**LD38375p (Dmel\CG7728), Drosophila melanogaster**

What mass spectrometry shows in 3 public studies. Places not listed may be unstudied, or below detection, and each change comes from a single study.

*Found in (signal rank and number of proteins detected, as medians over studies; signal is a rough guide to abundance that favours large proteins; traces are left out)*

S2R+ cells: no. 2600 of 4200 (1 study)

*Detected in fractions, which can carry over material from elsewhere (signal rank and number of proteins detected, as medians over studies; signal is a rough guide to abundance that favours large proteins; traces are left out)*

Kc167 cells, nucleus: no. 820 of 3600 (1 study)

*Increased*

Fl(2)d knockdown vs lacZ control knockdown — Drosophila S2R+ cells — 1.5× (n=4)

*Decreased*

P. entomophila infection (6 h) vs uninfected — dissected guts of adult male Drosophila melanogaster — 1.5× (n=5)